Protein abundance in cultured Kluyveromyces marxianus yeast cells (1 to 462 of 1848)

Kluyveromyces marxianus is a budding yeast related to Saccharomyces cerevisiae. It is valued in biotechnology for fast growth at high temperature and a broad range of usable sugars. A culture-collection strain was grown in liquid culture, and whole-cell protein digests were measured by data-independent mass spectrometry. The work was part of a survey of nine yeast species that asked whether how abundant a metabolic enzyme is relates to how conserved its structure has stayed over evolution.

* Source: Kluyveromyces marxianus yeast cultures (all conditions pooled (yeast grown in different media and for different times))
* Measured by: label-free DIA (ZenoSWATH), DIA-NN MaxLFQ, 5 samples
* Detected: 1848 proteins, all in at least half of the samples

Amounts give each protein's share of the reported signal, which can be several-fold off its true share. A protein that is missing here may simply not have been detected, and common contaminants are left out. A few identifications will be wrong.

1. FBA1, Fructose-bisphosphate aldolase [2.2%]
2. PGK, Phosphoglycerate kinase [1.9%]
3. GAP1, Glyceraldehyde-3-phosphate dehydrogenase [1.7%]
4. ATP2, ATP synthase subunit beta [1.7%]
5. TEF, Elongation factor 1-alpha [1.4%]
6. GAP3, Glyceraldehyde-3-phosphate dehydrogenase [1.4%]
7. HTB1, Histone H2B [1.3%]
8. PDC1, Pyruvate decarboxylase [1.3%]
9. ILV5, Ketol-acid reductoisomerase, mitochondrial [1.2%]
10. ENO, Phosphopyruvate hydratase [1.2%]
11. TIF1, ATP-dependent RNA helicase eIF4A [1.1%]
12. ATP1, ATP synthase subunit alpha [1.1%]
13. PYK1, Pyruvate kinase [0.97%]
14. MET6, 5-methyltetrahydropteroyltriglutamate--homocysteine S-methyltransferase [0.92%]
15. ADH2, Alcohol dehydrogenase [0.89%]
16. TSA1, Peroxiredoxin TSA1 [0.82%]
17. RPS15, 40S ribosomal protein S15 [0.81%]
18. ADH4b, Alcohol dehydrogenase [0.79%]
19. HTA1, Histone H2A [0.78%]
20. SHM2, Serine hydroxymethyltransferase [0.77%]
21. GPM1, Phosphoglycerate mutase [0.75%]
22. RAG2, Glucose-6-phosphate isomerase [0.71%]
23. RPS1, 40S ribosomal protein S1 [0.69%]
24. PMA1, Plasma membrane ATPase [0.66%]
25. SSB, Heat shock protein SSB [0.65%]
26. RPL28, Ribosomal_L18e super family [0.61%]
27. RAG5, Phosphotransferase [0.61%]
28. RPL26B, 60S ribosomal protein L26-B [0.61%]
29. RPP0, 60S acidic ribosomal protein P0 [0.6%]
30. RPS3, 40S ribosomal protein S3 [0.6%]
31. BMH2, Protein BMH2 [0.55%]
32. MET17, Protein MET17 [0.54%]
33. ACH1, Acetyl-CoA deacylase [0.53%]
34. SSA3, Heat shock protein SSA3 [0.51%]
35. ubi3, Ubiquitin-40S ribosomal protein S27a [0.51%]
36. GDH3, Glutamate dehydrogenase [0.5%]
37. GND1, 6-phosphogluconate dehydrogenase, decarboxylating [0.48%]
38. BAT1, Branched-chain-amino-acid aminotransferase [0.48%]
39. SAH1, Adenosylhomocysteinase [0.47%]
40. RPL10, 60S ribosomal protein L10 [0.47%]
41. HSP82, ATP-dependent molecular chaperone HSC82 [0.47%]
42. MPG1, Mannose-1-phosphate guanyltransferase [0.46%]
43. KLMA_60492, ATPase inhibitor [0.44%]
44. TKL1, Transketolase [0.43%]
45. RPS0, 40S ribosomal protein S0 [0.42%]
46. RPS2, 40S ribosomal protein S2 [0.42%]
47. RPS16, 40S ribosomal protein S16 [0.39%]
48. NDE1, External NADH-ubiquinone oxidoreductase 1 [0.38%]
49. SOR1, Alcohol dehydrogenase [0.38%]
50. MCR1, NADH-cytochrome b5 reductase [0.36%]
51. PDA1, Pyruvate dehydrogenase E1 component subunit alpha [0.36%]
52. IPP1, Pyrophosphate phospho-hydrolase [0.36%]
53. LSC2, Succinate--CoA ligase [0.35%]
54. RPL11, 60S ribosomal protein L11 [0.35%]
55. RPL10A, Ribosomal protein [0.34%]
56. TEF3, Elongation factor 3 [0.33%]
57. EFT1, Elongation factor 2 [0.33%]
58. rps13, 40S ribosomal protein S18 [0.33%]
59. MDH1, Malate dehydrogenase [0.33%]
60. ASC1, Guanine nucleotide-binding protein subunit beta-like [0.33%]
61. TAL1, Transaldolase [0.33%]
62. RPL3, 60S ribosomal protein L3 [0.32%]
63. RPL14B, 60S ribosomal protein L14-B [0.31%]
64. RPL20B, 60S ribosomal protein L20 [0.31%]
65. SBP1, Single-stranded nucleic acid-binding protein [0.31%]
66. RPL6B, 60S ribosomal protein L6-B [0.31%]
67. FPR1, Peptidylprolyl isomerase [0.3%]
68. VMA1, H(+)-transporting two-sector ATPase [0.3%]
69. ACT, Actin [0.3%]
70. YPR1, Putative reductase 1 [0.29%]
71. KLMA_80421, Uncharacterized oligopeptide transporter C1840.12 [0.28%, found in 4 of 5]
72. FUM1, Fumarate hydratase [0.28%]
73. AAC, ADP/ATP translocase [0.28%]
74. HHT1, Histone H3 [0.28%]
75. INO1, Inositol-3-phosphate synthase [0.27%]
76. LEU2, 3-isopropylmalate dehydrogenase [0.27%]
77. SAM2, S-adenosylmethionine synthase [0.27%]
78. RPS12, 40S ribosomal protein S12 [0.27%]
79. RPL23B, 60S ribosomal protein L23 [0.26%]
80. ARF1, ADP-ribosylation factor [0.26%]
81. SSC1, Heat shock protein SSC1 [0.26%]
82. CIT1, Citrate synthase [0.26%]
83. GSP1, GTP-binding nuclear protein [0.26%]
84. PDI1, Protein disulfide-isomerase [0.26%]
85. LYS12, Homoisocitrate dehydrogenase [0.25%]
86. AIM2, Protein AIM2 [0.25%]
87. RPL21A, 60S ribosomal protein L21-A [0.25%]
88. SFA1, S-(hydroxymethyl)glutathione dehydrogenase [0.25%]
89. AHP1, Peroxiredoxin type-2 [0.25%]
90. CPR3, Peptidyl-prolyl cis-trans isomerase [0.24%]
91. RPL16A, 60S ribosomal protein L16-A [0.24%]
92. PST2, Protoplast secreted protein 2 [0.24%]
93. TPM2, Tropomyosin-2 [0.24%]
94. POR1, Mitochondrial outer membrane protein porin 1 [0.24%]
95. ARG1, Citrulline--aspartate ligase [0.23%]
96. NDK1, Nucleoside diphosphate kinase [0.23%]
97. GOR1, Putative 2-hydroxyacid dehydrogenase YNL274C [0.23%]
98. RHR2, (DL)-glycerol-3-phosphatase 1 [0.23%]
99. HHF1, Histone H4 [0.22%]
100. KLMA_20091, 40S ribosomal protein S27 [0.22%]
101. ACB1, Acyl-CoA-binding protein,ACBP [0.22%]
102. RPL31, 60S ribosomal protein L31-A [0.22%]
103. GUS1, Glutamyl-tRNA synthetase [0.22%]
104. KLMA_60313, 40S ribosomal protein S20 [0.21%]
105. ACO2b, Aconitate hydratase, mitochondrial [0.21%]
106. LYS21, Homocitrate synthase [0.21%]
107. KLMA_50529, HYALURONIC ACID-BINDING PROTEIN 4 [0.21%]
108. CYB2, Cytochrome b2 [0.21%]
109. KLMA_10826, Uncharacterized protein [0.2%]
110. RHO1, GTP-binding protein Rho1 [0.2%]
111. MIR1, Mitochondrial phosphate carrier protein [0.2%]
112. ADE5, AIR synthase [0.2%]
113. KYE1, Enoate reductase 1 [0.2%]
114. VMA2, Vacuolar proton pump subunit B [0.19%]
115. RPS14, 40S ribosomal protein S14 [0.19%]
116. CPR1, Peptidyl-prolyl cis-trans isomerase [0.19%]
117. ARO7, Chorismate mutase [0.19%]
118. DED1, ATP-dependent RNA helicase DED1 [0.19%]
119. SSE1, Heat shock protein homolog SSE1 [0.19%]
120. COX6, Cytochrome c oxidase subunit 6 [0.19%]
121. SOD1, Superoxide dismutase [0.19%]
122. KLMA_20355, 60S acidic ribosomal protein P2-alpha [0.18%]
123. PRB1, Proteinase YSCB [0.18%]
124. SSA2, Heat shock protein SSA2 [0.18%]
125. EGD2, Alpha-NAC [0.18%]
126. ADE6, Formylglycinamide ribonucleotide amidotransferase [0.18%]
127. XYL1, NAD(P)H-dependent D-xylose reductase [0.18%]
128. PIL1, Sphingolipid long chain base-responsive protein PIL1 [0.17%]
129. ATP4, ATP synthase subunit 4 [0.17%]
130. CDC48, Cell division control protein 48 [0.17%]
131. ADK1, Adenylate kinase [0.16%]
132. GPD1, Glycerol-3-phosphate dehydrogenase [0.16%]
133. NOP1, Histone-glutamine methyltransferase [0.16%]
134. KLMA_70391, Uncharacterized protein [0.16%]
135. RPL8B, 60S ribosomal protein L8 [0.16%]
136. PUB1, Nuclear and cytoplasmic polyadenylated RNA-binding protein PUB1 [0.16%]
137. ALD6, Magnesium-activated aldehyde dehydrogenase [0.16%]
138. RPS6, 40S ribosomal protein S6 [0.15%]
139. IDP2, Isocitrate dehydrogenase [0.15%]
140. ATP3, ATP synthase subunit gamma [0.15%]
141. CYS4, Cystathionine beta-synthase [0.15%]
142. THR4, Threonine synthase [0.15%]
143. RPS7A, 40S ribosomal protein S7 [0.15%]
144. SEC53, Phosphomannomutase [0.15%]
145. BDH1, Alcohol dehydrogenase [0.15%]
146. PFK1, ATP-dependent 6-phosphofructokinase [0.15%]
147. TUF1, Elongation factor Tu [0.15%]
148. LAT1, Acetyltransferase component of pyruvate dehydrogenase complex [0.15%]
149. CHC1, Clathrin heavy chain [0.15%]
150. ATX1, Metal homeostasis factor ATX1 [0.14%]
151. TUB2, Tubulin beta chain [0.14%]
152. PYC2, Pyruvate carboxylase [0.14%]
153. KLMA_80086, Uncharacterized protein YOR020W-A [0.14%]
154. ZTA1, Alcohol dehydrogenase [0.14%]
155. sdh, Uncharacterized oxidoreductase YMR226C [0.13%]
156. RPS5, 40S ribosomal protein S5 [0.13%]
157. RPL15B, Ribosomal protein L15 [0.13%]
158. SCP160, Protein SCP160 [0.13%]
159. RPS4B, 40S ribosomal protein S4 [0.13%]
160. CMD1, Calmodulin [0.13%]
161. VPS1, Vacuolar protein sorting-associated protein 1 [0.13%]
162. KLMA_30365, Putative pyridoxal reductase [0.13%]
163. UGP1, UTP--glucose-1-phosphate uridylyltransferase [0.13%]
164. COR1, Cytochrome b-c1 complex subunit 1 [0.13%]
165. HSP60, Heat shock protein 60 [0.13%]
166. TPI1, Triosephosphate isomerase [0.13%]
167. NPL3, Heterogeneous nuclear ribonucleoprotein A3 [0.13%]
168. ASN1, Asparagine synthase (glutamine-hydrolyzing) [0.12%]
169. KGD2, Dihydrolipoyllysine-residue succinyltransferase [0.12%]
170. GUA1, GMP synthase [glutamine-hydrolyzing] [0.12%]
171. FET3, Iron transport multicopper oxidase FET3 [0.12%, found in 4 of 5]
172. RPL13A, 60S ribosomal protein L13 [0.12%]
173. TIF34, Eukaryotic translation initiation factor 3 subunit I [0.12%]
174. GFA1, D-fructose-6-phosphate amidotransferase [0.12%]
175. HSP104, Heat shock protein 104 [0.12%]
176. ILV3, Dihydroxy-acid dehydratase [0.12%]
177. LYS9, Saccharopine dehydrogenase [0.12%]
178. PAB1, Polyadenylate-binding protein [0.11%]
179. IDP1, Isocitrate dehydrogenase [0.11%]
180. URA2, Aspartate carbamoyltransferase [0.11%]
181. TEF4, Eukaryotic elongation factor 1Bgamma [0.11%]
182. BFR1, Nuclear segregation protein BFR1 [0.11%]
183. SEC14, SEC14 cytosolic factor [0.11%]
184. SSZ1, Ribosome-associated complex subunit SSZ1 [0.11%]
185. GLN1, Glutamine synthetase [0.11%]
186. TYS1, Tyrosine--tRNA ligase [0.11%]
187. PHB1, Prohibitin [0.11%]
188. LSC1, Succinate--CoA ligase [0.11%]
189. APE2, Aminopeptidase [0.11%]
190. ADE17, 5-aminoimidazole-4-carboxamide ribonucleotide formyltransferase [0.1%]
191. MBF1, Multiprotein-bridging factor 1 [0.1%]
192. PMI40, Mannose-6-phosphate isomerase [0.1%]
193. RBL2, Tubulin-specific chaperone A [0.1%]
194. RPL2, 60S ribosomal protein L2 [0.1%]
195. HTZ1, Histone H2A [0.1%]
196. MLC1, Myosin light chain 1 [0.1%]
197. CBP3, Protein CBP3 [0.1%]
198. RPL33B, 60S ribosomal protein L33-B [0.1%]
199. NTF2, Nuclear transport factor 2 [0.1%]
200. KLMA_20461, UPF0495 protein KLLA0D04334g [0.1%]
201. LYS2, Alpha-aminoadipate reductase [0.099%]
202. LPD1, Dihydrolipoyl dehydrogenase [0.098%]
203. ABP1, Actin-binding protein [0.097%]
204. KES1, Protein KES1 [0.095%]
205. ADE3, Formyltetrahydrofolate synthetase [0.095%]
206. SNZ3, Pyridoxal 5'-phosphate synthase (glutamine hydrolyzing) [0.095%]
207. KLMA_20590, 60S acidic ribosomal protein P2-B [0.095%]
208. CCT2, CCT-beta [0.093%]
209. HSP26, Heat shock protein 26 [0.093%]
210. AAT2, Aspartate transaminase [0.092%]
211. RTC3, SDO1-like protein YHR087W [0.092%]
212. KLMA_60198, Protein transport protein SSS1 [0.092%]
213. RNR2, Ribonucleoside-diphosphate reductase small chain 1 [0.092%]
214. LEU4, 2-isopropylmalate synthase [0.091%]
215. SER3, Phosphoglycerate dehydrogenase [0.091%]
216. RPL32, 60S ribosomal protein L32 [0.09%]
217. PBP1, PAB1-binding protein 1 [0.09%]
218. TIF5, Eukaryotic translation initiation factor 5 [0.09%]
219. HOM2, Aspartate-semialdehyde dehydrogenase [0.089%]
220. CDC60, Leucyl-tRNA synthetase [0.089%]
221. ILV2, Acetolactate synthase [0.088%]
222. HRI1, Protein HRI1 [0.088%]
223. HIS4, Histidine biosynthesis trifunctional protein [0.088%]
224. THS1, Threonyl-tRNA synthetase [0.087%]
225. KLMA_70011, glucan endo-1,3-beta-D-glucosidase [0.086%]
226. AIM45, Probable electron transfer flavoprotein subunit alpha [0.086%]
227. RPS29, 40S ribosomal protein S29 [0.086%]
228. CPA2, Carbamoyl-phosphate synthase arginine-specific large chain [0.085%]
229. DPS1, Aspartate--tRNA ligase [0.085%]
230. GRP78, Endoplasmic reticulum chaperone BiP [0.085%]
231. ILV1, Threonine dehydratase [0.084%]
232. FAS2, Beta-ketoacyl-[acyl-carrier-protein] synthase I [0.084%]
233. SES1, Seryl-tRNA synthetase [0.083%]
234. PRC1, Carboxypeptidase [0.083%]
235. SAC6, Fimbrin [0.082%]
236. SAR1, Small COPII coat GTPase SAR1 [0.081%]
237. LSP1, Sphingolipid long chain base-responsive protein LSP1 [0.081%]
238. ACC1, Biotin carboxylase [0.081%]
239. GPH1, Alpha-1,4 glucan phosphorylase [0.08%]
240. CRP1, Uncharacterized protein YHR146W [0.079%]
241. PRX1b, Mitochondrial peroxiredoxin PRX1 [0.079%]
242. IDH1, Isocitrate dehydrogenase [0.079%]
243. ECM33, Cell wall protein ECM33 [0.079%]
244. LYS1, Saccharopine dehydrogenase [0.079%]
245. TRA1, Transcription-associated protein 1 [0.079%]
246. ARG5, Acetylglutamate kinase [0.079%]
247. YPS1, Aspartic proteinase 3 [0.078%]
248. ZWF, Glucose-6-phosphate 1-dehydrogenase [0.078%]
249. ywnB, Uncharacterized protein ywnB [0.078%]
250. NUM1, Nuclear migration protein NUM1 [0.078%]
251. ALA1, Alanine--tRNA ligase [0.077%]
252. FKS1, 1,3-beta-D-glucan-UDP glucosyltransferase [0.077%]
253. FAS1, Fatty acid synthase subunit beta [0.077%]
254. MAE1, Malic enzyme [0.076%]
255. TRP5, Tryptophan synthase [0.076%]
256. RPL4B, 60S ribosomal protein L4-B [0.075%, found in 4 of 5]
257. PKAR, cAMP-dependent protein kinase regulatory subunit [0.075%]
258. ALD5, Aldehyde dehydrogenase 5 [0.075%]
259. VMA4, V-type proton ATPase subunit E [0.074%]
260. TY2B-GR2, Ribonuclease H [0.074%]
261. COP1, Coatomer subunit alpha [0.074%]
262. KLMA_10497, Uncharacterized protein YMR295C [0.073%]
263. PDB1, Pyruvate dehydrogenase E1 component subunit beta [0.073%]
264. GCD11, Protein-synthesizing GTPase [0.073%]
265. YRA1, RRM domain-containing protein [0.073%]
266. MET10, Sulfite reductase [0.072%]
267. ABF2, Putative high mobility group protein B3-like protein [0.071%]
268. MET13, Methylenetetrahydrofolate reductase [0.071%]
269. LEU1, 3-isopropylmalate dehydratase [0.07%]
270. SPE3, Spermidine synthase [0.069%]
271. DUG1, Cys-Gly metallodipeptidase DUG1 [0.069%]
272. PTC2, Protein phosphatase 2C homolog 3 [0.069%]
273. CIR1, Probable electron transfer flavoprotein subunit beta [0.068%]
274. FRS1, Phenylalanyl-tRNA synthetase beta subunit [0.068%]
275. SMT3, Ubiquitin-like protein SMT3 [0.068%]
276. EAT1, Ethanol acetyltransferase 1 [0.067%, found in 4 of 5]
277. TUM1, Sulfurtransferase [0.066%]
278. ARO1, Pentafunctional AROM polypeptide [0.066%]
279. SEC27, Coatomer subunit beta' [0.066%]
280. KLMA_80060, Uncharacterized oxidoreductase YGL039W [0.065%]
281. KLMA_10530, UPF0726 protein YFR011C [0.065%]
282. TRP3, Anthranilate synthase component 2 [0.065%]
283. FPS1, Farnesyl pyrophosphate synthetase [0.065%]
284. SGT2, Small glutamine-rich tetratricopeptide repeat-containing protein 2 [0.064%]
285. KLMA_30562, Glucose-6-phosphate 1-epimerase [0.064%]
286. IDH2, Isocitrate dehydrogenase [0.064%]
287. cysB, Cysteine synthase [0.063%]
288. TUP1, General transcriptional corepressor TUP1 [0.063%]
289. GAD1, Glutamate decarboxylase [0.063%]
290. VAS1, Valyl-tRNA synthetase [0.062%]
291. mge1, GrpE protein homolog [0.062%]
292. RPL35B, 60S ribosomal protein L35 [0.062%]
293. PIR1, Cell wall mannoprotein HSP150 [0.061%]
294. KLMA_80249, Sugar phosphate phosphatase [0.061%]
295. TUB1, Tubulin alpha chain [0.061%]
296. LIA1, Deoxyhypusine hydroxylase [0.061%]
297. ACS2, Acetyl-coenzyme A synthetase [0.061%]
298. KLMA_20014, Uncharacterized protein [0.061%]
299. URA9, Dihydroorotate dehydrogenase (quinone), mitochondrial [0.061%]
300. HIS5, Histidinol-phosphate aminotransferase [0.06%]
301. TCB3, Tricalbin-3 [0.06%]
302. CDC3, Cell division control protein 3 [0.059%]
303. MIA40, Mitochondrial import inner membrane translocase TIM40 [0.059%]
304. TIF3, Eukaryotic translation initiation factor 4B [0.059%]
305. GRE2, NADPH-dependent methylglyoxal reductase GRE2 [0.059%]
306. GDI1, Rab GDP dissociation inhibitor [0.059%]
307. LSB3, DUF500 super family [0.059%]
308. RPL27A, 60S ribosomal protein L27-A [0.058%]
309. KLMA_60481, NADPH-dependent alpha-keto amide reductase [0.058%]
310. ADE2, Phosphoribosylaminoimidazole carboxylase [0.058%]
311. NMT1, Glycylpeptide N-tetradecanoyltransferase [0.058%]
312. FTR1, Plasma membrane iron permease [0.058%, found in 4 of 5]
313. RNA1, Ran GTPase-activating protein 1 [0.058%]
314. FRS2, Phenylalanine--tRNA ligase [0.058%]
315. GVP36, Protein GVP36 [0.057%]
316. QCR2, Cytochrome b-c1 complex subunit 2 [0.057%]
317. KLMA_10181, Dipeptidyl peptidase 3 [0.057%]
318. KLMA_30482, Glyoxalase super family protein [0.057%]
319. DSK2, Ubiquitin domain-containing protein DSK2 [0.056%]
320. PGU1, Polygalacturonase [0.056%]
321. CDC42, Cell division control protein 42 homolog [0.056%]
322. NCP1, NADPH--cytochrome P450 reductase [0.056%]
323. SVF1, Survival factor 1 [0.055%]
324. RPL25, Ribosomal protein L23 [0.055%]
325. GSY2, Glycogen [starch] synthase [0.055%]
326. RPT2, 26S protease regulatory subunit 4 homolog [0.055%]
327. ARO2, Chorismate synthase [0.055%]
328. GCV2, Glycine cleavage system P protein [0.055%]
329. MDH3, Malate dehydrogenase [0.054%]
330. SPT15, TATA-box-binding protein [0.054%]
331. AIP1, Actin-interacting protein 1 [0.054%]
332. ATP7, ATP synthase subunit d, mitochondrial [0.054%]
333. AST1, Protein AST1 [0.054%]
334. folD, Methylenetetrahydrofolate dehydrogenase [0.053%]
335. SUI2, Eukaryotic translation initiation factor 2 subunit alpha [0.053%]
336. KLMA_50407, UPF0662 protein YPL260W [0.053%]
337. RPL19B, 60S ribosomal protein L19 [0.053%]
338. RPL24, 60S ribosomal protein L24 [0.053%]
339. RPL12B, 60S ribosomal protein L12 [0.053%]
340. KRS1, Lysine--tRNA ligase [0.053%]
341. RPL38, 60S ribosomal protein L38 [0.053%]
342. ALT1, Probable alanine aminotransferase [0.053%]
343. APA2, 5',5'''-P-1,P-4-tetraphosphate phosphorylase 2 [0.053%]
344. KLMA_60521, Uncharacterized protein YDL144C [0.052%]
345. ODC2, Mitochondrial 2-oxodicarboxylate carrier 2 [0.052%]
346. EHT1, Medium-chain fatty acid ethyl ester synthase/esterase 2 [0.052%]
347. PIN3, [PSI+] inducibility protein 3 [0.051%]
348. IMD4, Inosine-5'-monophosphate dehydrogenase [0.05%]
349. SOU2, Sorbose reductase homolog SOU2 [0.05%]
350. KLMA_60268, Alcohol dehydrogenase [0.05%]
351. RPL17B, Ribosomal_L22 [0.05%, found in 4 of 5]
352. PEP4, Saccharopepsin [0.049%]
353. RPL30, 60S ribosomal protein L30 [0.049%]
354. URA5, Orotate phosphoribosyltransferase [0.049%]
355. MLS1, Malate synthase [0.049%]
356. PDR16, Phosphatidylinositol transfer protein PDR16 [0.049%]
357. NSR1, Nuclear localization sequence-binding protein [0.049%]
358. URA6, Uridylate kinase [0.049%]
359. GLN4, Glutaminyl-tRNA synthetase [0.049%]
360. ADH1, Alcohol dehydrogenase [0.049%]
361. CLC1, Clathrin light chain [0.048%]
362. FAA1, Long-chain-fatty-acid--CoA ligase 1 [0.048%]
363. MES1, Methionyl-tRNA synthetase [0.048%]
364. ADH3, Alcohol dehydrogenase [0.048%]
365. HOM3, Aspartokinase [0.048%]
366. CCT8, CCT-theta [0.048%]
367. ARO4, Phospho-2-dehydro-3-deoxyheptonate aldolase [0.046%]
368. ILS1, Isoleucyl-tRNA synthetase [0.046%]
369. GRS1, Diadenosine tetraphosphate synthetase [0.046%]
370. EDE1, EH domain-containing and endocytosis protein 1 [0.046%]
371. MET22, 3'(2'),5'-bisphosphate nucleotidase [0.046%]
372. SSD1, Protein SSD1 [0.046%]
373. YRB1, Ran-specific GTPase-activating protein 1 [0.046%]
374. PRT1, Eukaryotic translation initiation factor 3 subunit B [0.046%]
375. IDI1, Isopentenyl-diphosphate Delta-isomerase [0.046%]
376. TIM50, Mitochondrial import inner membrane translocase subunit TIM50 [0.046%]
377. RIB5, Riboflavin synthase alpha chain [0.046%]
378. SPF1, Probable cation-transporting ATPase 1 [0.046%]
379. CDC12, Cell division control protein 12 [0.046%]
380. PPA2, Pyrophosphate phospho-hydrolase [0.045%]
381. TIF35, Eukaryotic translation initiation factor 3 subunit G [0.045%]
382. PRE10, Proteasome component C1 [0.045%]
383. PFK2, ATP-dependent 6-phosphofructokinase [0.045%]
384. TMA20, Translation machinery-associated protein 20 [0.045%]
385. TRX2, Thioredoxin [0.045%]
386. PGM2, Phosphoglucomutase-2 [0.045%]
387. ERV25, Endoplasmic reticulum vesicle protein 25 [0.045%]
388. CDC10, Cell division control protein 10 [0.045%]
389. GCV1, Aminomethyltransferase [0.045%]
390. PET10, Protein PET10 [0.045%]
391. QCR7, Cytochrome b-c1 complex subunit 7 [0.045%]
392. GSF2, Glucose-signaling factor 2 [0.044%]
393. GET2, Golgi to ER traffic protein 2 [0.044%]
394. RPN12, 26S proteasome regulatory subunit RPN12 [0.044%]
395. FPR2, Peptidylprolyl isomerase [0.044%]
396. APE3, Peptide hydrolase [0.043%]
397. RIB7, 2,5-diamino-6-(5-phospho-D-ribosylamino)pyrimidin-4(3H)-one reductase [0.043%]
398. NOP56, Nucleolar protein 56 [0.043%]
399. UBA1, Ubiquitin-activating enzyme E1 1 [0.043%]
400. HIS7, Imidazole glycerol phosphate synthase hisHF [0.043%]
401. KLMA_30011, Beta-glucosidase [0.043%]
402. ALD4, Potassium-activated aldehyde dehydrogenase [0.043%]
403. ARP2, Actin-related protein 2 [0.043%]
404. KLMA_50370, Uncharacterized protein YER010C [0.043%]
405. FMP23, Protein FMP23 [0.042%, found in 4 of 5]
406. ADO1, Adenosine kinase [0.042%, found in 4 of 5]
407. COX5A, Cytochrome c oxidase polypeptide 5A [0.042%]
408. RPT5, 26S protease regulatory subunit 6A [0.042%]
409. IMG1, 54S ribosomal protein IMG1 [0.042%]
410. DBP3, ATP-dependent RNA helicase DBP3 [0.042%]
411. SUI3, Eukaryotic translation initiation factor 2 subunit beta [0.042%]
412. ADE13, Adenylosuccinate lyase [0.041%]
413. GLC3, 1,4-alpha-glucan-branching enzyme [0.041%]
414. TIF32, Eukaryotic translation initiation factor 3 subunit A [0.041%]
415. DOT5, Peroxiredoxin DOT5 [0.041%]
416. RAS2, Uncharacterized protein [0.041%]
417. MMF1, Protein MMF1 [0.041%]
418. KLMA_40632, GTP-binding protein [0.041%]
419. JAC1, J-type co-chaperone JAC1 [0.041%]
420. TIF6, Eukaryotic translation initiation factor 6 [0.041%]
421. PIR3, Cell wall mannoprotein HSP150 [0.04%]
422. WRS1, Tryptophanyl-tRNA synthetase [0.04%]
423. DNAJA1, Mitochondrial protein import protein MAS5 [0.04%]
424. ERG1, Squalene monooxygenase [0.04%]
425. RPB4, DNA-directed RNA polymerase II subunit RPB4 [0.04%]
426. MEU1, S-methyl-5'-thioadenosine phosphorylase [0.04%, found in 4 of 5]
427. ADE4, Amidophosphoribosyltransferase [0.04%]
428. POL30, Proliferating cell nuclear antigen [0.039%]
429. KLMA_40301, UPF0067 GAF domain-containing protein YKL069W [0.039%]
430. DYS1, Deoxyhypusine synthase [0.039%]
431. SEC23, Protein transport protein SEC23 [0.039%]
432. RPL5, 60S ribosomal protein L5 [0.039%]
433. SUR7, Protein SUR7 [0.039%]
434. RPT1, 26S protease regulatory subunit 7 homolog [0.039%]
435. FCJ1, MICOS complex subunit MIC60 [0.039%]
436. ARO3, Phospho-2-dehydro-3-deoxyheptonate aldolase [0.039%]
437. RSC8, Chromatin structure-remodeling complex protein RSC8 [0.038%]
438. RTN1, Reticulon-like protein [0.038%]
439. RET2, Coatomer subunit delta [0.038%]
440. GUK1, Guanylate kinase [0.038%]
441. KLMA_70348, Uncharacterized protein YBR085C-A [0.038%]
442. LYS4, Homoaconitase, mitochondrial [0.038%]
443. ARG3, Ornithine carbamoyltransferase [0.038%]
444. GRX5, Monothiol glutaredoxin-5 [0.038%]
445. VMA13, V-type proton ATPase subunit H [0.038%]
446. DPM1, Dolichol-phosphate mannosyltransferase subunit 1 [0.037%, found in 3 of 5]
447. GRX8, Glutaredoxin-like protein YLR364W [0.037%]
448. CLU1, Clustered mitochondria protein homolog [0.037%]
449. PRE9, Proteasome component Y13 [0.037%]
450. ICL1, Isocitrate lyase [0.037%]
451. SUB2, ATP-dependent RNA helicase SUB2 [0.037%]
452. KLMA_10429, NADH dehydrogenase [0.036%]
453. NPT1, Nicotinate phosphoribosyltransferase [0.036%]
454. TSL1, Trehalose synthase complex regulatory subunit TPS3 [0.036%]
455. COX12, Cytochrome c oxidase subunit [0.036%]
456. DAK1, Dihydroxyacetone kinase 1 [0.036%]
457. CRN1, Coronin [0.036%]
458. KLMA_40511, ATP synthase subunit J [0.035%]
459. EFB1, Elongation factor 1-beta [0.035%, found in 3 of 5]
460. SLA1, Actin cytoskeleton-regulatory complex protein SLA1 [0.035%]
461. SNC2, Synaptobrevin homolog 2 [0.035%, found in 3 of 5]
462. KLMA_60181, Arginine biosynthesis bifunctional protein ArgJ, mitochondrial [0.035%]

The most abundant proteins are glycolytic enzymes (fructose-bisphosphate aldolase, phosphoglycerate kinase, glyceraldehyde-3-phosphate dehydrogenase, enolase, pyruvate kinase), together with ATP synthase subunits, elongation factor 1-alpha and ribosomal proteins, as expected for actively growing yeast. Pyruvate decarboxylase and several alcohol dehydrogenases also rank high, consistent with active ethanol metabolism. Values combine cultures grown in different media and harvested at different times, so they give a general picture rather than one growth state.